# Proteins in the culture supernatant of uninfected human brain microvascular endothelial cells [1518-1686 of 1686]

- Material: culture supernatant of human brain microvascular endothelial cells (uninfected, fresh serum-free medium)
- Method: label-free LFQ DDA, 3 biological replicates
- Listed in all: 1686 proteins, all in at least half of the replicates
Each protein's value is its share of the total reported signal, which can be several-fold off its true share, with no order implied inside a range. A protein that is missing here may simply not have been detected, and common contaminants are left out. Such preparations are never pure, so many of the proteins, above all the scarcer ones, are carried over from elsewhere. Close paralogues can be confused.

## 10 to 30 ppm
- ABR (Active breakpoint cluster region-related protein); annotated in: cell projection and dendritic spine
- AGA (N(4)-(beta-N-acetylglucosaminyl)-L-asparaginase); annotated in: lysosome
- AKAP8 (A-kinase anchor protein 8); annotated in: nucleus and nucleolus
- AKR7A2 (Aflatoxin B1 aldehyde reductase member 2); annotated in: mitochondrion and Golgi
- AP2A2 (AP-2 complex subunit alpha-2); annotated in: cell membrane and membrane
- ATG7 (Ubiquitin-like modifier-activating enzyme ATG7); annotated in: cytoplasm and preautophagosomal structure
- B3GNT2 (N-acetyllactosaminide beta-1,3-N-acetylglucosaminyltransferase 2); annotated in: Golgi
- C11orf54 (Ester hydrolase C11orf54); annotated in: nucleus and cytoplasm
- CCAR2 (Cell cycle and apoptosis regulator protein 2); annotated in: nucleus and cytoplasm
- CCDC6 (Coiled-coil domain-containing protein 6); annotated in: cytoplasm and cytoskeleton
- CHMP3 (Charged multivesicular body protein 3); annotated in: cytoplasm and cytosol
- COMMD9 (COMM domain-containing protein 9); annotated in: nucleus and cytoplasmic vesicle
- COPG2 (Coatomer subunit gamma-2); annotated in: cytoplasm and cytosol
- CPNE1 (Copine-1); annotated in: nucleus and cytoplasm
- DCTN4 (Dynactin subunit 4); annotated in: cytoplasm and cytoskeleton
- DKK1 (Dickkopf-related protein 1); annotated in: secreted
- DNPH1 (5-hydroxymethyl-dUMP N-hydrolase); annotated in: cytoplasm and nucleus
- DYNLT1 (Dynein light chain Tctex-type 1); annotated in: Golgi and cytoplasm
- ERC1 (ELKS/Rab6-interacting/CAST family member 1); annotated in: cytoplasm and cytoskeleton
- ETNK1 (Ethanolamine kinase 1); annotated in: cytoplasm
- EXOSC2 (Exosome complex component RRP4); annotated in: cytoplasm and nucleus
- FAM177A1 (Protein FAM177A1)
- FUBP3 (Far upstream element-binding protein 3); annotated in: nucleus
- GCN1 (Stalled ribosome sensor GCN1); annotated in: cytoplasm
- GINS4 (DNA replication complex GINS protein SLD5); annotated in: nucleus and chromosome
- GMPR2 (GMP reductase 2)
- GNG12 (Guanine nucleotide-binding protein G(I)/G(S)/G(O) subunit gamma-12); annotated in: cell membrane
- GPKOW (G-patch domain and KOW motifs-containing protein); annotated in: nucleus
- GUSB (Beta-glucuronidase); annotated in: lysosome
- HAPLN1 (Hyaluronan and proteoglycan link protein 1); annotated in: secreted and extracellular space
- HDGFL3 (Hepatoma-derived growth factor-related protein 3); annotated in: nucleus
- HSPA8 (Heat shock protein family A (Hsp70) member 8)
- IARS2 (Isoleucine--tRNA ligase, mitochondrial); annotated in: mitochondrion
- IFI30 (Gamma-interferon-inducible lysosomal thiol reductase); annotated in: secreted and lysosome
- ILK (Scaffold protein ILK); annotated in: cell junction and focal adhesion
- ISG15 (Ubiquitin-like protein ISG15); annotated in: cytoplasm and secreted
- LAMTOR5 (Ragulator complex protein LAMTOR5); annotated in: lysosome and cytoplasm
- LANCL2 (LanC-like protein 2); annotated in: nucleus and cytoplasm
- LARP4B (La-related protein 4B); annotated in: cytoplasm and cytosol
- LDLR (Low-density lipoprotein receptor); annotated in: cell membrane and membrane
- LTBP2 (Latent-transforming growth factor beta-binding protein 2); annotated in: secreted and extracellular space
- LUC7L2 (Putative RNA-binding protein Luc7-like 2); annotated in: nucleus and nucleoplasm
- MBTPS1 (Membrane-bound transcription factor site-1 protease); annotated in: endoplasmic reticulum and Golgi
- MINPP1 (Multiple inositol polyphosphate phosphatase 1); annotated in: endoplasmic reticulum and secreted
- NAPG (Gamma-soluble NSF attachment protein); annotated in: membrane and Golgi
- PDIA5 (Protein disulfide-isomerase A5); annotated in: endoplasmic reticulum
- PGLS (6-phosphogluconolactonase); annotated in: cytoplasm
- PGP (Glycerol-3-phosphate phosphatase)
- PPCS (Phosphopantothenate--cysteine ligase)
- PPIL3 (Peptidyl-prolyl cis-trans isomerase-like 3)
- PRCC (Proline-rich protein PRCC); annotated in: nucleus
- PSIP1 (PC4 and SFRS1-interacting protein); annotated in: nucleus
- RAB18 (Ras-related protein Rab-18); annotated in: endoplasmic reticulum and Golgi
- RABGGTA (Geranylgeranyl transferase type-2 subunit alpha)
- SCP2 (Sterol carrier protein 2); annotated in: peroxisome and cytoplasm
- SERPINB1 (Leukocyte elastase inhibitor); annotated in: secreted and cytoplasm
- SH3KBP1 (SH3 domain-containing kinase-binding protein 1); annotated in: cytoplasm and cytoskeleton
- SSU72 (RNA polymerase II subunit A C-terminal domain phosphatase SSU72); annotated in: nucleus and cytoplasm
- STAMBP (STAM-binding protein); annotated in: nucleus and membrane
- SUCLA2 (Succinate--CoA ligase [ADP-forming] subunit beta, mitochondrial); annotated in: mitochondrion
- TRMT6 (tRNA (adenine(58)-N(1))-methyltransferase non-catalytic subunit TRM6); annotated in: nucleus
- UBE2T (Ubiquitin-conjugating enzyme E2 T); annotated in: nucleus
- UGGT1 (UDP-glucose:glycoprotein glucosyltransferase 1); annotated in: endoplasmic reticulum
- ZMAT2 (Zinc finger matrin-type protein 2); annotated in: nucleus
- ZNF428 (Zinc finger protein 428)

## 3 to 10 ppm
- ACACB/ACACA (Acetyl-CoA carboxylase 2); annotated in: mitochondrion
- ACTR10 (Actin-related protein 10); annotated in: cytoplasm and cytoskeleton
- ADA (Adenosine deaminase); annotated in: cell membrane and cell junction
- ADO (2-aminoethanethiol dioxygenase)
- ANKFY1 (Rabankyrin-5); annotated in: cytoplasm and endosome membrane
- ANXA6 (Annexin A6); annotated in: cytoplasm and melanosome
- AP1S2 (AP-1 complex subunit sigma-2); annotated in: Golgi and cytoplasmic vesicle membrane
- AREG (Amphiregulin); annotated in: membrane
- ARFGAP2 (ADP-ribosylation factor GTPase-activating protein 2); annotated in: cytoplasm and Golgi
- ASPSCR1 (Tether containing UBX domain for GLUT4); annotated in: endomembrane system and endoplasmic reticulum
- BCAT1 (Branched-chain-amino-acid aminotransferase, cytosolic); annotated in: cytoplasm
- BCL10 (B-cell lymphoma/leukemia 10); annotated in: cytoplasm and perinuclear region
- BCL2L1 (Bcl-2-like protein 1); annotated in: mitochondrion and cytoplasmic vesicle
- C12orf57 (Protein C10); annotated in: cytoplasm
- CCDC86 (Coiled-coil domain-containing protein 86); annotated in: nucleus and chromosome
- CDK5 (Cyclin-dependent kinase 5); annotated in: cytoplasm and nucleus
- CDK6 (Cyclin-dependent kinase 6); annotated in: cytoplasm and nucleus
- CELSR2 (Cadherin EGF LAG seven-pass G-type receptor 2); annotated in: cell membrane
- CGGBP1 (CGG triplet repeat-binding protein 1); annotated in: nucleus
- CHMP2B (Charged multivesicular body protein 2b); annotated in: cytoplasm and cytosol
- CLIP1 (CAP-Gly domain-containing linker protein 1); annotated in: cytoplasm and cytoskeleton
- CMC1 (COX assembly mitochondrial protein homolog); annotated in: mitochondrion
- COPS7A (COP9 signalosome complex subunit 7a); annotated in: cytoplasm and nucleus
- CPOX (Oxygen-dependent coproporphyrinogen-III oxidase, mitochondrial); annotated in: mitochondrion
- CPSF3 (Cleavage and polyadenylation specificity factor subunit 3); annotated in: nucleus
- CPSF7 (Cleavage and polyadenylation specificity factor subunit 7); annotated in: nucleus and cytoplasm
- CRYZL1 (Quinone oxidoreductase-like protein 1); annotated in: early endosome
- CSK (Tyrosine-protein kinase CSK); annotated in: cytoplasm and cell membrane
- CSRP2 (Cysteine and glycine-rich protein 2); annotated in: nucleus
- DBR1 (Lariat debranching enzyme); annotated in: nucleus
- DEK (Protein DEK); annotated in: nucleus
- DIAPH1 (Protein diaphanous homolog 1); annotated in: cell membrane and cell projection
- DNAJB1 (DnaJ homolog subfamily B member 1); annotated in: cytoplasm and nucleus
- DNAJC2 (DnaJ homolog subfamily C member 2); annotated in: nucleus and cytoplasm
- DNM2/DNM1 (Dynamin-2); annotated in: cytoplasm and cytoskeleton
- DPP9 (Dipeptidyl peptidase 9); annotated in: cytoplasm and cytosol
- DUSP23 (Dual specificity protein phosphatase 23); annotated in: cytoplasm and cytosol
- EHD4 (EH domain-containing protein 4); annotated in: early endosome membrane and recycling endosome membrane
- EIF2B2 (Translation initiation factor eIF2B subunit beta); annotated in: cytoplasm and cytosol
- EXOSC7 (Exosome complex component RRP42); annotated in: nucleus and nucleolus
- EXTL2 (Exostosin-like 2); annotated in: endoplasmic reticulum and secreted
- FAH (Fumarylacetoacetase)
- FSTL3 (Follistatin-related protein 3); annotated in: secreted and nucleus
- GALNT2 (Polypeptide N-acetylgalactosaminyltransferase 2); annotated in: Golgi and secreted
- GIGYF2 (GRB10-interacting GYF protein 2)
- GPX1 (Glutathione peroxidase 1); annotated in: cytoplasm and mitochondrion
- HDLBP (Vigilin); annotated in: cytoplasm and nucleus
- HERC4 (Probable E3 ubiquitin-protein ligase HERC4); annotated in: cytoplasm and cytosol
- HIF1AN (Hypoxia-inducible factor 1-alpha inhibitor); annotated in: nucleus and cytoplasm
- HPF1 (Histone PARylation factor 1); annotated in: chromosome and nucleus
- HS1BP3 (HCLS1-binding protein 3)
- IGBP1 (Immunoglobulin-binding protein 1); annotated in: cytoplasm
- IGF2R (Cation-independent mannose-6-phosphate receptor); annotated in: Golgi and endosome membrane
- INHBA (Inhibin beta A chain); annotated in: secreted
- JUP (Junction plakoglobin); annotated in: cell junction and adherens junction
- KYAT3 (Kynurenine--oxoglutarate transaminase 3)
- LIN7C (Protein lin-7 homolog C); annotated in: cell membrane and basolateral cell membrane
- LMCD1 (LIM and cysteine-rich domains protein 1); annotated in: cytoplasm and nucleus
- MYO6 (Unconventional myosin-VI); annotated in: Golgi and nucleus
- NAGA (Alpha-N-acetylgalactosaminidase); annotated in: lysosome
- NCBP2 (Nuclear cap-binding protein subunit 2); annotated in: nucleus and cytoplasm
- NCOA5 (Nuclear receptor coactivator 5); annotated in: nucleus
- NCS1 (Neuronal calcium sensor 1); annotated in: Golgi and postsynaptic density
- NMI (N-myc-interactor); annotated in: cytoplasm and nucleus
- NUDT19 (Acyl-coenzyme A diphosphatase NUDT19); annotated in: peroxisome
- NUDT9 (ADP-ribose pyrophosphatase, mitochondrial); annotated in: mitochondrion
- PDXP (Chronophin); annotated in: cytoplasm and cytosol
- PMPCA (Mitochondrial-processing peptidase subunit alpha); annotated in: mitochondrion
- PMPCB (Mitochondrial-processing peptidase subunit beta); annotated in: mitochondrion
- PNPT1 (Polyribonucleotide nucleotidyltransferase 1, mitochondrial); annotated in: cytoplasm and mitochondrion
- PPP1CB (Serine/threonine-protein phosphatase PP1-beta catalytic subunit); annotated in: cytoplasm and nucleus
- PPP1R2B/PPP1R2 (Protein phosphatase inhibitor 2 family member B)
- PPP1R8 (Nuclear inhibitor of protein phosphatase 1); annotated in: nucleus and cytoplasm
- PRKAG1 (5'-AMP-activated protein kinase subunit gamma-1)
- PRMT3 (Protein arginine N-methyltransferase 3); annotated in: cytoplasm and cytosol
- RAD23A (UV excision repair protein RAD23 homolog A); annotated in: nucleus
- RPL15 (Large ribosomal subunit protein eL15); annotated in: cytoplasm
- RPS24 (Small ribosomal subunit protein eS24); annotated in: cytoplasm and nucleus
- RRAGC/RRAGD (Ras-related GTP-binding protein C); annotated in: cytoplasm and nucleus
- RTF2 (Replication termination factor 2); annotated in: chromosome
- RTN3 (Reticulon-3); annotated in: endoplasmic reticulum and Golgi
- SERPINB8 (Serpin B8); annotated in: cytoplasm
- SGTB (Small glutamine-rich tetratricopeptide repeat-containing protein beta)
- SLC16A1 (Monocarboxylate transporter 1); annotated in: cell membrane and basolateral cell membrane
- SLIRP (SRA stem-loop-interacting RNA-binding protein, mitochondrial); annotated in: mitochondrion and nucleus
- SMAP (Small acidic protein)
- SNRNP200 (U5 small nuclear ribonucleoprotein 200 kDa helicase); annotated in: nucleus
- SSRP1 (FACT complex subunit SSRP1); annotated in: nucleus and nucleolus
- STK4 (Serine/threonine-protein kinase 4); annotated in: cytoplasm and nucleus
- SUPT16H (FACT complex subunit SPT16); annotated in: nucleus and chromosome
- SYAP1 (Synapse-associated protein 1); annotated in: cytoplasm and perinuclear region
- TERF2IP (Telomeric repeat-binding factor 2-interacting protein 1); annotated in: nucleus and cytoplasm
- THYN1 (Thymocyte nuclear protein 1); annotated in: nucleus
- TIMM9 (Mitochondrial import inner membrane translocase subunit Tim9); annotated in: mitochondrion
- TOMM34 (Mitochondrial import receptor subunit TOM34); annotated in: cytoplasm and mitochondrion
- TPMT (Thiopurine S-methyltransferase); annotated in: cytoplasm
- TRIP6 (Thyroid receptor-interacting protein 6); annotated in: cytoplasm and cytoskeleton
- UBA5 (Ubiquitin-like modifier-activating enzyme 5); annotated in: cytoplasm and nucleus
- VPS26B (Vacuolar protein sorting-associated protein 26B); annotated in: cytoplasm and membrane
- WBP11 (WW domain-binding protein 11); annotated in: nucleus and cytoplasm
- WDFY1 (WD repeat and FYVE domain-containing protein 1); annotated in: early endosome
- WDR82 (WD repeat-containing protein 82); annotated in: nucleus and chromosome

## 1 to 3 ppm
- DPCD (Protein DPCD)
- NCAPH (Condensin complex subunit 2)